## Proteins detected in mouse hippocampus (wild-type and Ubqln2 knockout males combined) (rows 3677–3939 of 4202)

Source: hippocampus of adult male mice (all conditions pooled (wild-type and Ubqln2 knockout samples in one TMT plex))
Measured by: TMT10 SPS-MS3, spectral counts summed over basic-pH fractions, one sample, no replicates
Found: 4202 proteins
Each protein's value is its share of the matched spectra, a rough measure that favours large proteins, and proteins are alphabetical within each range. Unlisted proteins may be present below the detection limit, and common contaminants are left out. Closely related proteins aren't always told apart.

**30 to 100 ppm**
gene	accession	description
Aaas	P58742	Aladin
Aamdc	Q8R0P4	Mth938 domain-containing protein
Abcc1	O35379	Multidrug resistance-associated protein 1
Abtb3	Q6GQW0	Ankyrin repeat- and BTB/POZ domain-containing protein 3
Acbd6	Q9D061	Acyl-CoA-binding domain-containing protein 6
Acot13	Q9CQR4	Acyl-coenzyme A thioesterase 13
Acp2	P24638	Lysosomal acid phosphatase
Adam9	Q61072	Disintegrin and metalloproteinase domain-containing protein 9
Adck1	Q9D0L4	AarF domain-containing protein kinase 1
Aif1	O70200	Allograft inflammatory factor 1
Akap7	O55074	A-kinase anchor protein 7 isoform alpha
Amigo2	Q80ZD9	Amphoterin-induced protein 2
Ankrd11	E9Q4F7	Ankyrin repeat domain-containing protein 11
Anks1a	P59672	Ankyrin repeat and SAM domain-containing protein 1A
Anp32a	O35381	Acidic leucine-rich nuclear phosphoprotein 32 family member A
Aox1	O54754	Aldehyde oxidase 1
Arf4	P61750	ADP-ribosylation factor 4
Arl6	O88848	ADP-ribosylation factor-like protein 6
Ascc3	E9PZJ8	Activating signal cointegrator 1 complex subunit 3
Atp5mg	Q9CPQ8	ATP synthase F(0) complex subunit g, mitochondrial
Atp5pf	P97450	ATP synthase peripheral stalk subunit F6, mitochondrial
B3glct	Q8BHT6	Beta-1,3-glucosyltransferase
B630019K06Rik	Q7TNS5	RIKEN cDNA B630019K06 gene
Baalc	Q8VHV1	Brain and acute leukemia cytoplasmic protein
Babam2	Q8K3W0	BRISC and BRCA1-A complex member 2
Bag1	Q60739	BAG family molecular chaperone regulator 1
Bag3	Q9JLV1	BAG family molecular chaperone regulator 3
Bbs7	Q8K2G4	BBSome complex member BBS7
Bcl11a	Q9QYE3	BCL11 transcription factor A
Borcs6	Q9D6W8	BLOC-1-related complex subunit 6
Brd7	O88665	Bromodomain-containing protein 7
C1qc	Q02105	Complement C1q subcomponent subunit C
Capg	P24452	Macrophage-capping protein
Ccser2	Q3UHI0	Serine-rich coiled-coil domain-containing protein 2
Cd151	O35566	CD151 antigen
Cdc42ep4	Q9JM96	Cdc42 effector protein 4
Chga	P26339	Chromogranin-A
Cisd2	Q9CQB5	CDGSH iron-sulfur domain-containing protein 2
Clcc1	Q99LI2	Chloride channel CLIC-like protein 1
Cldn11	Q60771	Claudin-11
Clec2l	P0C7M9	C-type lectin domain family 2 member L
Clns1a	Q61189	Methylosome subunit pICln
Cmtm5	Q9D6G9	CKLF-like MARVEL transmembrane domain-containing protein 5
Cog7	Q3UM29	Conserved oligomeric Golgi complex subunit 7
Col1a2	Q01149	Collagen alpha-2(I) chain
Colgalt1	Q8K297	Procollagen galactosyltransferase 1
Cox7a2	P48771	Cytochrome c oxidase subunit 7A2, mitochondrial
Cr1l	Q64735	Complement component receptor 1-like protein
Creld2	Q9CYA0	Protein disulfide isomerase Creld2
Crhbp	Q60571	Corticotropin-releasing factor-binding protein
Cryzl1	Q921W4	Quinone oxidoreductase-like protein 1
Ctsa	P16675	Lysosomal protective protein
Cx3cl1	O35188	Fractalkine
Cyb5b	Q9CQX2	Cytochrome b5 type B
Daglb	Q91WC9	Diacylglycerol lipase-beta
Dap3	Q9ER88	Small ribosomal subunit protein mS29
Decr1	Q9CQ62	2,4-dienoyl-CoA reductase [(3E)-enoyl-CoA-producing], mitochondrial
Dennd4a	E9Q8V6	DENN domain containing 4A
Dhodh	O35435	Dihydroorotate dehydrogenase (quinone), mitochondrial
Dhrs7b	Q99J47	Dehydrogenase/reductase SDR family member 7B
Dnajc21	E9Q8D0	DnaJ homolog subfamily C member 21
Dus2	Q9D7B1	tRNA-dihydrouridine(20) synthase [NAD(P)+]-like
Dusp23	Q6NT99	Dual specificity protein phosphatase 23
Ecd	Q9CS74	Protein ecdysoneless homolog
Echdc2	Q3TLP5	Enoyl-CoA hydratase domain-containing protein 2, mitochondrial
Edil3	O35474	EGF-like repeat and discoidin I-like domain-containing protein 3
Eepd1	Q3TGW2	Endonuclease/exonuclease/phosphatase family domain-containing protein 1
Eif2b2	Q99LD9	Translation initiation factor eIF2B subunit beta
Endog	O08600	Endonuclease G, mitochondrial
Enpp5	Q9EQG7	Ectonucleotide pyrophosphatase/phosphodiesterase family member 5
Ergic3	Q9CQE7	Endoplasmic reticulum-Golgi intermediate compartment protein 3
Exosc9	Q9JHI7	Exosome complex component RRP45
F8a1	Q00558	40-kDa huntingtin-associated protein
Fabp7	P51880	Fatty acid-binding protein, brain
Fahd1	Q8R0F8	Oxaloacetate tautomerase FAHD1, mitochondrial
Fam107a	Q78TU8	Actin-associated protein FAM107A
Fam135b	Q9DAI6	Protein FAM135B
Fbln1	Q08879	Fibulin-1
Fhit	O89106	Bis(5'-adenosyl)-triphosphatase
Fhl3	Q9R059	Four and a half LIM domains protein 3
Fn1	P11276	Fibronectin
Focad	A2AKG8	Focadhesin
Frs2	Q8C180	Fibroblast growth factor receptor substrate 2
Gatb	Q99JT1	Glutamyl-tRNA(Gln) amidotransferase subunit B, mitochondrial
Gclm	O09172	Glutamate--cysteine ligase regulatory subunit
Gm49601	A0A338P6R8	Septin
Gmppa	Q922H4	Mannose-1-phosphate guanylyltransferase regulatory subunit alpha
Gng12	Q9DAS9	Guanine nucleotide-binding protein G(I)/G(S)/G(O) subunit gamma-12
Golm1	Q91XA2	Golgi membrane protein 1
Gorasp1	Q91X51	Golgi reassembly-stacking protein 1
Gstk1	Q9DCM2	Glutathione S-transferase kappa 1
Gtf2e1	Q9D0D5	General transcription factor IIE subunit 1
Gtpbp4	Q99ME9	GTP-binding protein 4
H1-3	P43277	Histone H1.3
H1-4	P43274	Histone H1.4
Hacd2	Q9D3B1	Very-long-chain (3R)-3-hydroxyacyl-CoA dehydratase 2
Hax1	O35387	HCLS1-associated protein X-1
Hibadh	Q99L13	3-hydroxyisobutyrate dehydrogenase, mitochondrial
Hint2	Q9D0S9	Adenosine 5'-monophosphoramidase HINT2
Hmbs	P22907	Porphobilinogen deaminase
Hmga1	P17095	High mobility group protein HMG-I/HMG-Y
Hmgn3	Q9DCB1	High mobility group nucleosome-binding domain-containing protein 3
Hspb1	P14602	Heat shock protein beta-1
Hykk	Q5U5V2	Hydroxylysine kinase
Idi1	P58044	Isopentenyl-diphosphate Delta-isomerase 1
Ift140	E9PY46	Intraflagellar transport protein 140 homolog
Ift172	Q6VH22	Intraflagellar transport protein 172 homolog
Ift22	Q9DAI2	Intraflagellar transport protein 22 homolog
Igsf9b	E9PZ19	Protein turtle homolog B
Il18	P70380	Interleukin-18
Inpp5b	Q8K337	Type II inositol 1,4,5-trisphosphate 5-phosphatase
Iqcb1	Q8BP00	IQ calmodulin-binding motif-containing protein 1
Irf2bp1	Q8R3Y8	Interferon regulatory factor 2-binding protein 1
Itih2	Q61703	Inter-alpha-trypsin inhibitor heavy chain H2
Jam2	Q9JI59	Junctional adhesion molecule B
Jpt1	P97825	Jupiter microtubule associated homolog 1
Kank1	E9Q238	KN motif and ankyrin repeat domains 1
Kank2	Q8BX02	KN motif and ankyrin repeat domain-containing protein 2
Kcnh7	Q9ER47	Voltage-gated inwardly rectifying potassium channel KCNH7
Kcnj3	P63250	G protein-activated inward rectifier potassium channel 1
Kcnj6	P48542	G protein-activated inward rectifier potassium channel 2
Kcnk2	P97438	Potassium channel subfamily K member 2
Kti12	Q9D1R2	Protein KTI12 homolog
Lamp1	P11438	Lysosome-associated membrane glycoprotein 1
Lemd2	Q6DVA0	LEM domain-containing protein 2
Letmd1	Q924L1	LETM1 domain-containing protein 1
Lrp8	Q924X6	Low-density lipoprotein receptor-related protein 8
Lxn	P70202	Latexin
Macrod1	Q922B1	ADP-ribose glycohydrolase MACROD1
Matn2	O08746	Matrilin-2
Mcee	Q9D1I5	Methylmalonyl-CoA epimerase, mitochondrial
Mcrip1	Q3UGS4	Mapk-regulated corepressor-interacting protein 1
Mmp17	Q9R0S3	Matrix metalloproteinase-17
Morn4	Q6PGF2	MORN repeat-containing protein 4
Mrpl1	Q99N96	Large ribosomal subunit protein uL1m
Mrpl16	Q99N93	Large ribosomal subunit protein uL16m
Mrpl24	Q9CQ06	Large ribosomal subunit protein uL24m
Mrps10	Q80ZK0	Small ribosomal subunit protein uS10m
Mrps2	Q924T2	Small ribosomal subunit protein uS2m
Msra	Q9D6Y7	Mitochondrial peptide methionine sulfoxide reductase
mt-Nd2	P03893	NADH-ubiquinone oxidoreductase chain 2
Mt1	P02802	Metallothionein-1
Mtmr10	Q7TPM9	Myotubularin-related protein 10
Mtnd5	P03921	NADH-ubiquinone oxidoreductase chain 5
Mtx2	O88441	Metaxin-2
Mvp	Q9EQK5	Major vault protein
Myt1l	P97500	Myelin transcription factor 1-like protein
Nacc2	Q9DCM7	Nucleus accumbens-associated protein 2
Naglu	O88325	Alpha-N-acetylglucosaminidase
Ndufa3	Q9CQ91	NADH dehydrogenase [ubiquinone] 1 alpha subcomplex subunit 3
Ndufa5	Q9CPP6	NADH dehydrogenase [ubiquinone] 1 alpha subcomplex subunit 5
Ndufaf3	Q9JKL4	NADH dehydrogenase [ubiquinone] 1 alpha subcomplex assembly factor 3
Ndufaf4	Q9D1H6	NADH dehydrogenase [ubiquinone] 1 alpha subcomplex assembly factor 4
Ndufb3	Q9CQZ6	NADH dehydrogenase [ubiquinone] 1 beta subcomplex subunit 3
Necap2	Q9D1J1	Adaptin ear-binding coat-associated protein 2
Nectin3	Q9JLB9	Nectin-3
Nenf	Q9CQ45	Neudesin
Neurod2	Q62414	Neurogenic differentiation factor 2
Nfxl1	E9Q8I7	Nuclear transcription factor, X-box binding-like 1
Nos1ap	Q9D3A8	Carboxyl-terminal PDZ ligand of neuronal nitric oxide synthase protein
Nr3c1	P06537	Glucocorticoid receptor
Odr4	Q4PJX1	Protein odr-4 homolog
Pabir1	Q9DB52	P2R1A-PPP2R2A-interacting phosphatase regulator 1
Pak1ip1	Q9DCE5	p21-activated protein kinase-interacting protein 1
Parvb	Q9ES46	Beta-parvin
Pcsk1	P63239	Neuroendocrine convertase 1
Pcsk2	P21661	Neuroendocrine convertase 2
Pdcl	Q9DBX2	Phosducin-like protein
Pde1c	Q64338	Dual specificity calcium/calmodulin-dependent 3',5'-cyclic nucleotide phosphodiesterase 1C
Pdp1	Q3UV70	[Pyruvate dehydrogenase [acetyl-transferring]]-phosphatase 1, mitochondrial
Pfdn5	Q9WU28	Prefoldin subunit 5
Phaf1	Q922R1	Phagosome assembly factor 1
Phyhd1	Q9DB26	Phytanoyl-CoA dioxygenase domain-containing protein 1
Pkn1	P70268	Serine/threonine-protein kinase N1
Plat	P11214	Tissue-type plasminogen activator
Plxdc2	Q9DC11	Plexin domain-containing protein 2
Pmvk	Q9D1G2	Phosphomevalonate kinase
Pnck	Q9QYK9	Calcium/calmodulin-dependent protein kinase type 1B
Pphln1	Q8K2H1	Periphilin-1
Ppox	P51175	Protoporphyrinogen oxidase
Ppp1r11	Q8K1L5	E3 ubiquitin-protein ligase PPP1R11
Prmt9	Q3U3W5	Protein arginine N-methyltransferase 9
Psen1	P49769	Presenilin-1
Psmb6	Q60692	Proteasome subunit beta type-6
Psmg2	Q9EST4	Proteasome assembly chaperone 2
Ptprg	Q05909	Receptor-type tyrosine-protein phosphatase gamma
Pycr3	Q9DCC4	Pyrroline-5-carboxylate reductase 3
Rab28	Q99KL7	Ras-related protein Rab-28
Rabac1	Q9Z0S9	Prenylated Rab acceptor protein 1
Rabl3	Q9D4V7	Rab-like protein 3
Radil	Q69Z89	Ras-associating and dilute domain-containing protein
Ralgps2	Q9ERD6	Ras-specific guanine nucleotide-releasing factor RalGPS2
Rcn1	Q05186	Reticulocalbin-1
Rdh11	Q9QYF1	Retinol dehydrogenase 11
Rdh13	Q8CEE7	Retinol dehydrogenase 13
Rgs10	Q9CQE5	Regulator of G-protein signaling 10
Ring1	O35730	E3 ubiquitin-protein ligase RING1
Rnf113a2	Q9D7A3	RING finger protein 113A
Rnf114	Q9ET26	E3 ubiquitin-protein ligase RNF114
Rnf141	Q99MB7	RING finger protein 141
Rnf34	Q99KR6	E3 ubiquitin-protein ligase RNF34
Rpap1	Q80TE0	RNA polymerase II-associated protein 1
Rras	P10833	Ras-related protein R-Ras
Rtn4r	Q99PI8	Reticulon-4 receptor
Rxrb	P28704	Retinoic acid receptor RXR-beta
Sardh	Q99LB7	Sarcosine dehydrogenase, mitochondrial
Scrg1	O88745	Scrapie-responsive protein 1
Sema4b	Q62179	Semaphorin-4B
Senp3	Q9EP97	Sentrin-specific protease 3
Serpinh1	P19324	Serpin H1
Sgsm3	Q8VCZ6	Small G protein signaling modulator 3
Sike1	Q9CPR7	Suppressor of IKBKE 1
Slc15a2	Q9ES07	Solute carrier family 15 member 2
Slc18a3	O35304	Vesicular acetylcholine transporter
Slc23a2	Q9EPR4	Solute carrier family 23 member 2
Slc25a19	Q9DAM5	Mitochondrial thiamine pyrophosphate carrier
Slc25a51	Q5HZI9	Mitochondrial nicotinamide adenine dinucleotide transporter SLC25A51
Slc8a3	S4R2P9	Sodium/calcium exchanger 3
Snx29	Q9D3S3	Sorting nexin-29
Sptlc1	O35704	Serine palmitoyltransferase 1
Sqor	Q9R112	Sulfide:quinone oxidoreductase, mitochondrial
Sqstm1	Q64337	Sequestosome-1
Srp9	P49962	Signal recognition particle 9 kDa protein
Stx17	Q9D0I4	Syntaxin-17
Synj2bp	Q9D6K5	Synaptojanin-2-binding protein
Tango6	Q8C3S2	Transport and Golgi organization protein 6 homolog
Tax1bp3	Q9DBG9	Tax1-binding protein 3
Tbc1d7	Q9D0K0	TBC1 domain family member 7
Terf2ip	Q91VL8	Telomeric repeat-binding factor 2-interacting protein 1
Tgfb2	P27090	Transforming growth factor beta-2 proprotein
Thoc1	Q8R3N6	THO complex subunit 1
Tmed7	D3YZZ5	Transmembrane emp24 domain-containing protein 7
Tmed8	Q3UHI4	Protein TMED8
Tmem126a	Q9D8Y1	Transmembrane protein 126A
Tmem35a	Q9D328	Novel acetylcholine receptor chaperone
Tmem43	Q9DBS1	Transmembrane protein 43
Tmem68	Q9D850	DGAT1/2-independent enzyme synthesizing storage lipids
Tnk2	O54967	Activated CDC42 kinase 1
Tomm5	B1AXP6	Mitochondrial import receptor subunit TOM5 homolog
Top1	Q04750	DNA topoisomerase 1
Tpgs1	Q99MS8	Tubulin polyglutamylase complex subunit 1
Trmt112	Q9DCG9	Multifunctional methyltransferase subunit TRM112-like protein
Trub1	Q8C0D0	Pseudouridylate synthase TRUB1
Tspan13	Q9D8C2	Tetraspanin-13
Tspan15	F7BWT7	Tetraspanin-15
Ttc9b	Q9D6E4	Tetratricopeptide repeat protein 9B
Ttpal	Q9D3D0	Alpha-tocopherol transfer protein-like
Ttr	P07309	Transthyretin
Uggt2	E9Q4X2	UDP-glucose:glycoprotein glucosyltransferase 1
Uqcc2	Q9CQY6	Ubiquinol-cytochrome c reductase complex assembly factor 2
Wars2	Q9CYK1	Tryptophan--tRNA ligase, mitochondrial
Wdr36	Q3TAQ9	WD repeat domain 36
Wdr6	Q99ME2	tRNA (34-2'-O)-methyltransferase regulator WDR6
Wipi2	Q80W47	WD repeat domain phosphoinositide-interacting protein 2
Xpr1	Q9Z0U0	Solute carrier family 53 member 1
Zbtb7a	O88939	Zinc finger and BTB domain-containing protein 7A
Zc3h13	E9Q784	Zinc finger CCCH domain-containing protein 13
Zcchc17	Q9ESX4	Zinc finger CCHC domain-containing protein 17
Zdbf2	Q5SS00	DBF4-type zinc finger-containing protein 2 homolog
Zftraf1	P0DW87	Zinc finger TRAF-type-containing protein 1
Zfyve28	Q6ZPK7	Lateral signaling target protein 2 homolog
Zkscan1	Q8BGS3	Zinc finger protein with KRAB and SCAN domains 1
Znf655	Q9CZP3	Zinc finger protein 655